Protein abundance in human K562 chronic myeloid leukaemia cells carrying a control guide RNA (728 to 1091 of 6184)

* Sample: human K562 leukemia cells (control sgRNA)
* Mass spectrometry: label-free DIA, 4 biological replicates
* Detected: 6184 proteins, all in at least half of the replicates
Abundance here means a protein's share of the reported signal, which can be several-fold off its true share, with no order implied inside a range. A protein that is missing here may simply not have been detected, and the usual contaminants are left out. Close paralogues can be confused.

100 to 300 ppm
ATP-binding cassette sub-family F member 2 (ABCF2) [Q9UG63]; Very long-chain specific acyl-CoA dehydrogenase, mitochondrial (ACADVL) [P49748]; Apoptotic chromatin condensation inducer in the nucleus (ACIN1) [Q9UKV3]; Cytosolic acyl coenzyme A thioester hydrolase (ACOT7) [O00154]; Fatty acid CoA ligase Acsl3 (ACSL3) [O95573]; Acyl-coenzyme A synthetase ACSM3, mitochondrial (ACSM3) [Q53FZ2]; Actin-like protein 6A (ACTL6A) [O96019]; Actin-related protein 3 (ACTR3) [P61158]; Aminoacylase-1 (ACY1) [Q03154]; Double-stranded RNA-specific adenosine deaminase (ADAR) [P55265]; Proteasomal ubiquitin receptor ADRM1 (ADRM1) [Q16186]; Adenylosuccinate synthetase isozyme 2 (ADSS2) [P30520]; Acylglycerol kinase, mitochondrial (AGK) [Q53H12]; Aminoacyl tRNA synthase complex-interacting multifunctional protein 2 (AIMP2) [Q13155]; AH receptor-interacting protein (AIP) [O00170]; GTP:AMP phosphotransferase AK3, mitochondrial (AK3) [Q9UIJ7]; A-kinase anchor protein 17A (AKAP17A) [Q02040]; Aldo-keto reductase family 1 member C3 (AKR1C3) [P42330]; Delta-1-pyrroline-5-carboxylate synthase (ALDH18A1) [P54886]; Aldehyde dehydrogenase, mitochondrial (ALDH2) [P05091]; 4-trimethylaminobutyraldehyde dehydrogenase (ALDH9A1) [P49189]; Fructose-bisphosphate aldolase C (ALDOC) [P09972]; AP-2 complex subunit alpha-1 (AP2A1) [O95782]; AP-2 complex subunit mu (AP2M1) [Q96CW1]; AP-2 complex subunit sigma (AP2S1) [P53680]; Acylamino-acid-releasing enzyme (APEH) [P13798]; Coatomer subunit delta (ARCN1) [P48444]; ADP-ribosylation factor 5 (ARF5) [P84085]; Rho GTPase-activating protein 35 (ARHGAP35) [Q9NRY4]; Rho GDP-dissociation inhibitor 2 (ARHGDIB) [P52566].
Rho guanine nucleotide exchange factor 2 (ARHGEF2) [Q92974]; ADP-ribosylation factor-like protein 6-interacting protein 1 (ARL6IP1) [Q15041]; Actin-related protein 2/3 complex subunit 2 (ARPC2) [O15144]; Actin-related protein 2/3 complex subunit 3 (ARPC3) [O15145]; Actin-related protein 2/3 complex subunit 5-like protein (ARPC5L) [Q9BPX5]; Sarcoplasmic/endoplasmic reticulum calcium ATPase 3 (ATP2A3) [Q93084]; V-type proton ATPase catalytic subunit A (ATP6V1A) [P38606]; V-type proton ATPase subunit B, brain isoform (ATP6V1B2) [P21281]; Ataxin-10 (ATXN10) [Q9UBB4]; Ataxin-2-like protein (ATXN2L) [Q8WWM7]; BAG family molecular chaperone regulator 2 (BAG2) [O95816]; Large proline-rich protein BAG6 (BAG6) [P46379]; Branched-chain-amino-acid aminotransferase, cytosolic (BCAT1) [P54687]; BolA-like protein 2 (BOLA2) [Q9H3K6]; Ribosome biogenesis protein BRX1 homolog (BRIX1) [Q8TDN6]; BUD13 homolog (BUD13) [Q9BRD0]; eIF5-mimic protein 1 (BZW2) [Q9Y6E2]; Uncharacterized protein C11orf98 (C11orf98) [E9PRG8]; Calbindin (CALB1) [P05937]; Cullin-associated NEDD8-dissociated protein 1 (CAND1) [Q86VP6]; Calpain small subunit 1 (CAPNS1) [P04632]; Caprin-1 (CAPRIN1) [Q14444]; Calcium-regulated heat-stable protein 1 (CARHSP1) [Q9Y2V2]; Chromobox protein homolog 1 (CBX1) [P83916]; Chromobox protein homolog 8 (CBX8) [Q9HC52]; Leukocyte surface antigen CD47 (CD47) [Q08722]; Protein CDV3 homolog (CDV3) [Q9UKY7]; Charged multivesicular body protein 4b (CHMP4B) [Q9H444]; Cysteine and histidine-rich domain-containing protein 1 (CHORDC1) [Q9UHD1]; Procollagen galactosyltransferase 1 (COLGALT1) [Q8NBJ5].
Coatomer subunit beta (COPB1) [P53618]; Coatomer subunit beta' (COPB2) [P35606]; Coatomer subunit epsilon (COPE) [O14579]; Coatomer subunit zeta-1 (COPZ1) [P61923]; Ubiquinone biosynthesis monooxygenase COQ6, mitochondrial (COQ6) [Q9Y2Z9]; Coronin-1B (CORO1B) [Q9BR76]; Cytochrome c oxidase subunit 5B, mitochondrial (COX5B) [P10606]; Cleavage and polyadenylation specificity factor subunit 3 (CPSF3) [Q9UKF6]; Quinone oxidoreductase (CRYZ) [Q08257]; Casein kinase II subunit beta (CSNK2B) [P67870]; CTP synthase 1 (CTPS1) [P17812]; CTP synthase 2 (CTPS2) [Q9NRF8]; Cathepsin B (CTSB) [P07858]; NADH-cytochrome b5 reductase 3 (CYB5R3) [P00387]; CXXC motif containing zinc binding protein (CZIB) [Q9NWV4]; Dolichyl-diphosphooligosaccharide--protein glycosyltransferase subunit DAD1 (DAD1) [P61803]; Aspartate--tRNA ligase, mitochondrial (DARS2) [Q6PI48]; Dynactin subunit 2 (DCTN2) [Q13561]; ATP-dependent RNA helicase DDX1 (DDX1) [Q92499]; ATP-dependent RNA helicase DDX18 (DDX18) [Q9NVP1]; Probable ATP-dependent RNA helicase DDX6 (DDX6) [P26196]; Protein DEK (DEK) [P35659]; Density-regulated protein (DENR) [O43583]; ATP-dependent RNA helicase DHX30 (DHX30) [Q7L2E3]; Dihydrolipoyllysine-residue succinyltransferase component of 2-oxoglutarate dehydrogenase complex, mitochondrial (DLST) [P36957]; DnaJ homolog subfamily A member 2 (DNAJA2) [O60884]; DnaJ homolog subfamily A member 3, mitochondrial (DNAJA3) [Q96EY1]; DnaJ homolog subfamily B member 11 (DNAJB11) [Q9UBS4]; DnaJ homolog subfamily B member 6 (DNAJB6) [O75190]; DnaJ homolog subfamily C member 9 (DNAJC9) [Q8WXX5].
Dynamin-2 (DNM2/DNM1) [P50570]; Dolichol-phosphate mannosyltransferase subunit 1 (DPM1) [O60762]; Dr1-associated corepressor (DRAP1) [Q14919]; Developmentally-regulated GTP-binding protein 1 (DRG1) [Q9Y295]; Cytoplasmic dynein 1 heavy chain 1 (DYNC1H1) [Q14204]; Cytoplasmic dynein 1 light intermediate chain 1 (DYNC1LI1) [Q9Y6G9]; 3-beta-hydroxysteroid-Delta(8),Delta(7)-isomerase (EBP) [Q15125]; Enoyl-CoA hydratase, mitochondrial (ECHS1) [P30084]; Endothelial differentiation-related factor 1 (EDF1) [O60869]; Eukaryotic translation initiation factor 1A, X-chromosomal (EIF1AX) [P47813]; Eukaryotic translation initiation factor 3 subunit A (EIF3A) [Q14152]; Eukaryotic translation initiation factor 3 subunit C (EIF3C) [Q99613]; Eukaryotic translation initiation factor 3 subunit E (EIF3E) [P60228]; Eukaryotic translation initiation factor 3 subunit F (EIF3F) [O00303]; Eukaryotic translation initiation factor 3 subunit K (EIF3K) [Q9UBQ5]; Eukaryotic translation initiation factor 3 subunit L (EIF3L) [Q9Y262]; Eukaryotic translation initiation factor 4 gamma 2 (EIF4G2) [P78344]; Eukaryotic translation initiation factor 4 gamma 3 (EIF4G3/EIF4G1) [O43432]; Elongin-C (ELOC) [Q15369]; Beta-enolase (ENO3) [P13929]; Protein 4.1 (EPB41) [P11171]; ERO1-like protein alpha (ERO1A) [Q96HE7]; Endoplasmic reticulum resident protein 44 (ERP44) [Q9BS26]; Exosome complex component RRP4 (EXOSC2) [Q13868]; FAS-associated factor 1 (FAF1) [Q9UNN5]; FAS-associated factor 2 (FAF2) [Q96CS3]; Phenylalanine--tRNA ligase alpha subunit (FARSA) [Q9Y285]; Phenylalanine--tRNA ligase beta subunit (FARSB) [Q9NSD9]; Peptidyl-prolyl cis-trans isomerase FKBP5 (FKBP5) [Q13451]; Filamin-B (FLNB/FLNA/FLNC) [O75369].
Filamin-C (FLNC) [Q14315]; Flotillin-1 (FLOT1) [O75955]; Flotillin-2 (FLOT2) [Q14254]; Ferritin light chain (FTL) [P02792]; Far upstream element-binding protein 3 (FUBP3) [Q96I24]; RNA-binding protein FXR1 (FXR1/FXR2/FMR1) [P51114]; Ras GTPase-activating protein-binding protein 2 (G3BP2) [Q9UN86]; Galactose mutarotase (GALM) [Q96C23]; Elongation factor G, mitochondrial (GFM1) [Q96RP9]; Glutamine--fructose-6-phosphate aminotransferase [isomerizing] 1 (GFPT1) [Q06210]; Cytokine-like nuclear factor N-PAC (GLYR1) [Q49A26]; Guanine nucleotide-binding protein G(i) subunit alpha-2 (GNAI2/GNAI3) [P04899]; Guanine nucleotide-binding protein G(I)/G(S)/G(T) subunit beta-1 (GNB1/GNB2) [P62873]; Growth factor receptor-bound protein 2 (GRB2) [P62993]; GrpE protein homolog 1, mitochondrial (GRPEL1) [Q9HAV7]; G-rich sequence factor 1 (GRSF1) [Q12849]; GTP-binding protein 4 (GTPBP4) [Q9BZE4]; Histone H1.3 (H1-3) [P16402]; Histone H1.4 (H1-4) [P10412]; Histone H2B type 3-B (H2BC26) [Q8N257]; Histidine--tRNA ligase, cytoplasmic (HARS1/HARS2) [P12081]; Host cell factor 1 (HCFC1) [P51610]; Beta-hexosaminidase subunit beta (HEXB) [P07686]; Hexokinase-1 (HK1) [P19367]; High mobility group protein B3 (HMGB3) [O15347]; Heterogeneous nuclear ribonucleoprotein U-like protein 2 (HNRNPUL2) [Q1KMD3]; Peroxisomal multifunctional enzyme type 2 (HSD17B4) [P51659]; Hsp70-binding protein 1 (HSPBP1) [Q9NZL4]; Heat shock protein 105 kDa (HSPH1) [Q92598]; Isocitrate dehydrogenase [NADP], mitochondrial (IDH2) [P48735].
Insulin-like growth factor 2 mRNA-binding protein 2 (IGF2BP2) [Q9Y6M1]; Insulin-like growth factor 2 mRNA-binding protein 3 (IGF2BP3) [O00425]; Importin-5 (IPO5/RANBP6) [O00410]; Importin-7 (IPO7) [O95373]; Ras GTPase-activating-like protein IQGAP1 (IQGAP1) [P46940]; Jupiter microtubule associated homolog 2 (JPT2) [Q9H910]; Kinesin-like protein KIF2A (KIF2A) [O00139]; Kinesin-like protein KIF2C (KIF2C) [Q99661]; KRR1 small subunit processome component homolog (KRR1) [Q13601]; Lysosome-associated membrane glycoprotein 1 (LAMP1) [P11279]; Cytosol aminopeptidase (LAP3) [P28838]; Protein lin-28 homolog B (LIN28B) [Q6ZN17]; Protein ERGIC-53 (LMAN1) [P49257]; Leucine-rich repeat-containing protein 47 (LRRC47) [Q8N1G4]; U6 snRNA-associated Sm-like protein LSm4 (LSM4) [Q9Y4Z0]; U6 snRNA-associated Sm-like protein LSm7 (LSM7) [Q9UK45]; U6 snRNA-associated Sm-like protein LSm8 (LSM8) [O95777]; Mitotic spindle assembly checkpoint protein MAD2A (MAD2L1) [Q13257]; Melanoma-associated antigen B1 (MAGEB1) [P43366]; Alpha-mannosidase 2C1 (MAN2C1) [Q9NTJ4]; Membrane-bound acylglycerophosphatidylinositol O-acyltransferase MBOAT7 (MBOAT7) [Q96N66]; MICOS complex subunit MIC10 (MICOS10) [Q5TGZ0]; Proliferation marker protein Ki-67 (MKI67) [P46013]; Helicase MOV-10 (MOV10) [Q9HCE1]; mRNA turnover protein 4 homolog (MRTO4) [Q9UKD2]; DNA mismatch repair protein Msh2 (MSH2) [P43246]; DNA mismatch repair protein Msh6 (MSH6) [P52701]; Metastasis-associated protein MTA2 (MTA2) [O94776]; Mitochondrial carrier homolog 2 (MTCH2) [Q9Y6C9]; Protein LYRIC (MTDH) [Q86UE4].
Methionine synthase (MTR) [Q99707]; Myb-binding protein 1A (MYBBP1A) [Q9BQG0]; Myosin-10 (MYH10) [P35580]; N-alpha-acetyltransferase 15, NatA auxiliary subunit (NAA15) [Q9BXJ9]; N-alpha-acetyltransferase 50 (NAA50) [Q9GZZ1]; NGFI-A-binding protein 2 (NAB2) [Q15742]; Nicotinamide phosphoribosyltransferase (NAMPT) [P43490]; NAD(P)H-hydrate epimerase (NAXE) [Q8NCW5]; Nuclear cap-binding protein subunit 1 (NCBP1) [Q09161]; NADH dehydrogenase [ubiquinone] 1 alpha subcomplex assembly factor 2 (NDUFAF2) [Q8N183]; NADH dehydrogenase [ubiquinone] 1 alpha subcomplex assembly factor 3 (NDUFAF3) [Q9BU61]; NADH dehydrogenase [ubiquinone] 1 beta subcomplex subunit 6 (NDUFB6) [O95139]; Ubiquitin-like protein NEDD8 (NEDD8) [Q15843]; H/ACA ribonucleoprotein complex subunit 2 (NHP2) [Q9NX24]; Glycylpeptide N-tetradecanoyltransferase 1 (NMT1) [P30419]; NAD(P) transhydrogenase, mitochondrial (NNT) [Q13423]; Nucleolar complex protein 2 homolog (NOC2L) [Q9Y3T9]; 28S rRNA (cytosine(4447)-C(5))-methyltransferase (NOP2) [P46087]; Nuclear protein localization protein 4 homolog (NPLOC4) [Q8TAT6]; Nucleoplasmin-3 (NPM3) [O75607]; NAD(P)H dehydrogenase [quinone] 1 (NQO1) [P15559]; Ribosyldihydronicotinamide dehydrogenase [quinone] (NQO2) [P16083]; RNA cytosine C(5)-methyltransferase NSUN2 (NSUN2) [Q08J23]; Cleavage and polyadenylation specificity factor subunit 5 (NUDT21) [O43809]; Diphosphoinositol polyphosphate phosphohydrolase 1 (NUDT3) [O95989]; Nuclear pore complex protein Nup205 (NUP205) [Q92621]; Nuclear pore membrane glycoprotein 210 (NUP210) [Q8TEM1]; Nuclear pore complex protein Nup85 (NUP85) [Q9BW27]; OCIA domain-containing protein 1 (OCIAD1) [Q9NX40]; Platelet-activating factor acetylhydrolase IB subunit beta (PAFAH1B1) [P43034].
Platelet-activating factor acetylhydrolase IB subunit alpha1 (PAFAH1B3) [Q15102]; Serine/threonine-protein kinase PAK 2 (PAK2) [Q13177]; Mitochondrial import inner membrane translocase subunit TIM16 (PAM16) [Q9Y3D7]; Lymphokine-activated killer T-cell-originated protein kinase (PBK) [Q96KB5]; Phosphoenolpyruvate carboxykinase [GTP], mitochondrial (PCK2) [Q16822]; PEST proteolytic signal-containing nuclear protein (PCNP) [Q8WW12]; Ethanolamine-phosphate cytidylyltransferase (PCYT2) [Q99447]; Programmed cell death protein 5 (PDCD5) [O14737]; Pyruvate dehydrogenase E1 component subunit alpha, somatic form, mitochondrial (PDHA1) [P08559]; Pyruvate dehydrogenase E1 component subunit beta, mitochondrial (PDHB) [P11177]; Prefoldin subunit 6 (PFDN6) [O15212]; ATP-dependent 6-phosphofructokinase, liver type (PFKL) [P17858]; Glycerol-3-phosphate phosphatase (PGP) [A6NDG6]; PHD finger-like domain-containing protein 5A (PHF5A) [Q7RTV0]; Phosphatidylinositol-binding clathrin assembly protein (PICALM) [Q13492]; Phosphatidylinositol 5-phosphate 4-kinase type-2 alpha (PIP4K2A) [P48426]; PITH domain-containing protein 1 (PITHD1) [Q9GZP4]; Plectin (PLEC) [Q15149]; Perilipin-3 (PLIN3) [O60664]; Pinin (PNN) [Q9H307]; Polyribonucleotide nucleotidyltransferase 1, mitochondrial (PNPT1) [Q8TCS8]; Amidophosphoribosyltransferase (PPAT) [Q06203]; Peptidyl-prolyl cis-trans isomerase D (PPID) [Q08752]; Peptidyl-prolyl cis-trans isomerase F, mitochondrial (PPIF) [P30405]; Protein phosphatase 1F (PPM1F) [P49593]; Protein phosphatase 1G (PPM1G) [O15355]; Serine/threonine-protein phosphatase PP1-alpha catalytic subunit (PPP1CA) [P62136]; Serine/threonine-protein phosphatase PP1-beta catalytic subunit (PPP1CB) [P62140]; Serine/threonine-protein phosphatase 2A 55 kDa regulatory subunit B alpha isoform (PPP2R2A/PPP2R2C) [P63151]; Peroxiredoxin-4 (PRDX4) [Q13162].
Guanine nucleotide-exchange factor SEC12 (PREB) [Q9HCU5]; Ribose-phosphate pyrophosphokinase 1 (PRPS1) [P60891]; Proteasome subunit beta type-3 (PSMB3) [P49720]; 26S proteasome regulatory subunit 6A (PSMC3) [P17980]; 26S proteasome regulatory subunit 10B (PSMC6) [P62333]; 26S proteasome non-ATPase regulatory subunit 5 (PSMD5) [Q16401]; 26S proteasome non-ATPase regulatory subunit 7 (PSMD7) [P51665]; Proteasome activator complex subunit 1 (PSME1) [Q06323]; Proteasome assembly chaperone 2 (PSMG2) [Q969U7]; Phosphoserine phosphatase (PSPH) [P78330]; Polypyrimidine tract-binding protein 2 (PTBP2) [Q9UKA9]; Parathymosin (PTMS) [P20962]; Serine/threonine-protein phosphatase 2A activator (PTPA) [Q15257]; Tyrosine-protein phosphatase non-receptor type 1 (PTPN1) [P18031]; Pseudouridylate synthase 1 homolog (PUS1) [Q9Y606]; Glutamine--tRNA ligase (QARS1) [P47897]; KH domain-containing RNA-binding protein QKI (QKI) [Q96PU8]; Nicotinate-nucleotide pyrophosphorylase [carboxylating] (QPRT) [Q15274]; Ras-related protein Rab-10 (RAB10) [P61026]; Ras-related protein Rab-11B (RAB11B) [Q15907]; Ras-related protein Rab-2A (RAB2A/RAB2B) [P61019]; Ras-related protein Rab-5C (RAB5C) [P51148]; Ran GTPase-activating protein 1 (RANGAP1) [P46060]; RNA-binding protein 14 (RBM14) [Q96PK6]; Replication factor C subunit 2 (RFC2) [P35250]; Transforming protein RhoA (RHOA) [P61586]; Mitochondrial Rho GTPase 2 (RHOT2) [Q8IXI1]; Aminopeptidase B (RNPEP) [Q9H4A4]; RNA-binding protein RO60 (RO60) [P10155]; Replication protein A 32 kDa subunit (RPA2) [P15927].
Large ribosomal subunit protein eL43 (RPL37A) [P61513]; Large ribosomal subunit protein eL39 (RPL39/RPL39P5) [P62891]; Small ribosomal subunit protein eS10 (RPS10) [P46783]; Ribosomal protein eS27-like (RPS27L) [Q71UM5]; Ribosome biogenesis regulatory protein homolog (RRS1) [Q15050]; RNA-splicing ligase RtcB homolog (RTCB) [Q9Y3I0]; RNA transcription, translation and transport factor protein (RTRAF) [Q9Y224]; Protein S100-A11 (S100A11) [P31949]; SUMO-activating enzyme subunit 1 (SAE1) [Q9UBE0]; Scaffold attachment factor B1 (SAFB) [Q15424]; SAM domain-containing protein SAMSN-1 (SAMSN1) [Q9NSI8]; Ribosome maturation protein SBDS (SBDS) [Q9Y3A5]; Succinate dehydrogenase [ubiquinone] iron-sulfur subunit, mitochondrial (SDHB) [P21912]; Signal peptidase complex catalytic subunit SEC11A (SEC11A) [P67812]; Septin-2 (SEPTIN2) [Q15019]; Leukocyte elastase inhibitor (SERPINB1) [P30740]; Splicing factor 1 (SF1) [Q15637]; Splicing factor 3A subunit 1 (SF3A1) [Q15459]; Splicing factor 3A subunit 2 (SF3A2) [Q15428]; Small glutamine-rich tetratricopeptide repeat-containing protein alpha (SGTA) [O43765]; S-phase kinase-associated protein 1 (SKP1) [P63208]; Electrogenic aspartate/glutamate antiporter SLC25A13, mitochondrial (SLC25A13) [Q9UJS0]; Solute carrier family 2, facilitated glucose transporter member 1 (SLC2A1) [P11166]; SWI/SNF-related matrix-associated actin-dependent regulator of chromatin subfamily A member 5 (SMARCA5) [O60264]; Structural maintenance of chromosomes protein 1A (SMC1A) [Q14683]; Structural maintenance of chromosomes protein 3 (SMC3) [Q9UQE7]; Synaptosomal-associated protein 23 (SNAP23) [O00161]; U5 small nuclear ribonucleoprotein 200 kDa helicase (SNRNP200) [O75643]; U5 small nuclear ribonucleoprotein 40 kDa protein (SNRNP40) [Q96DI7]; U1 small nuclear ribonucleoprotein A (SNRPA) [P09012].
Small nuclear ribonucleoprotein Sm D3 (SNRPD3) [P62318]; Sorting nexin-3 (SNX3) [O60493]; Superoxide dismutase [Mn], mitochondrial (SOD2) [P04179]; Protein SON (SON) [P18583]; Sorbitol dehydrogenase (SORD) [Q00796]; Signal peptidase complex subunit 3 (SPCS3) [P61009]; Leukosialin (SPN) [P16150]; Signal recognition particle 14 kDa protein (SRP14) [P37108]; Serine/arginine repetitive matrix protein 1 (SRRM1) [Q8IYB3]; Serrate RNA effector molecule homolog (SRRT) [Q9BXP5]; Serine/arginine-rich splicing factor 9 (SRSF9) [Q13242]; Signal transducer and activator of transcription 5A (STAT5A) [P42229]; Stimulator of interferon genes protein (STING1) [Q86WV6]; Serine/threonine-protein kinase 25 (STK25) [O00506]; Serine/threonine-protein kinase 26 (STK26) [Q9P289]; Dolichyl-diphosphooligosaccharide--protein glycosyltransferase subunit STT3B (STT3B) [Q8TCJ2]; Succinate--CoA ligase [ADP/GDP-forming] subunit alpha, mitochondrial (SUCLG1) [P53597]; Small ubiquitin-related modifier 1 (SUMO1) [P63165]; FACT complex subunit SPT16 (SUPT16H) [Q9Y5B9]; Synaptogyrin-2 (SYNGR2) [O43760]; Treacle protein (TCOF1) [Q13428]; Very-long-chain enoyl-CoA reductase (TECR) [Q9NZ01]; Protein TFG (TFG) [Q92734]; Protein-glutamine gamma-glutamyltransferase 2 (TGM2) [P21980]; Thymocyte nuclear protein 1 (THYN1) [Q9P016]; Mitochondrial import inner membrane translocase subunit TIM50 (TIMM50) [Q3ZCQ8]; Translation machinery-associated protein 7 (TMA7) [Q9Y2S6]; Transmembrane emp24 domain-containing protein 10 (TMED10) [P49755]; Transmembrane emp24 domain-containing protein 9 (TMED9) [Q9BVK6]; Transmembrane protein 33 (TMEM33) [P57088].
Sigma intracellular receptor 2 (TMEM97) [Q5BJF2]; Transportin-3 (TNPO3) [Q9Y5L0]; Mitochondrial import receptor subunit TOM20 homolog (TOMM20) [Q15388]; Tumor protein D54 (TPD52L2) [O43399]; Nucleoprotein TPR (TPR) [P12270]; Transformer-2 protein homolog alpha (TRA2A) [Q13595]; Telomerase RNA component interacting RNase (TRIR) [Q9BQ61]; tRNA methyltransferase 10 homolog C (TRMT10C) [Q7L0Y3]; Multifunctional methyltransferase subunit TRM112-like protein (TRMT112) [Q9UI30]; Tetratricopeptide repeat protein 1 (TTC1) [Q99614]; Tubulin--tyrosine ligase-like protein 12 (TTLL12) [Q14166]; Tubulin beta-6 chain (TUBB6) [Q9BUF5]; U2 snRNP-associated SURP motif-containing protein (U2SURP) [O15042]; Uveal autoantigen with coiled-coil domains and ankyrin repeats (UACA) [Q9BZF9]; SUMO-activating enzyme subunit 2 (UBA2) [Q9UBT2]; Ubiquitin-like modifier-activating enzyme 6 (UBA6) [A0AVT1]; Ubiquitin-associated domain-containing protein 1 (UBAC1) [Q9BSL1]; Ubiquitin-conjugating enzyme E2 variant 2 (UBE2V2) [Q15819]; Nucleolar transcription factor 1 (UBTF) [P17480]; Ubiquitin recognition factor in ER-associated degradation protein 1 (UFD1) [Q92890]; Cytochrome b-c1 complex subunit 7 (UQCRB) [P14927]; General vesicular transport factor p115 (USO1) [O60763]; Ubiquitin carboxyl-terminal hydrolase 10 (USP10) [Q14694]; Ubiquitin carboxyl-terminal hydrolase 5 (USP5) [P45974]; Vasodilator-stimulated phosphoprotein (VASP) [P50552]; Prefoldin subunit 3 (VBP1) [P61758]; Vacuolar protein sorting-associated protein 29 (VPS29) [Q9UBQ0]; von Willebrand factor A domain-containing protein 5A (VWA5A) [O00534]; Ribosome biogenesis protein WDR12 (WDR12) [Q9GZL7]; Exportin-5 (XPO5) [Q9HAV4].
BUB3-interacting and GLEBS motif-containing protein ZNF207 (ZNF207) [O43670]; Zinc finger protein 585B (ZNF585B/ZNF585A) [Q52M93]; Zinc finger Ran-binding domain-containing protein 2 (ZRANB2) [O95218]; Zyxin (ZYX) [Q15942].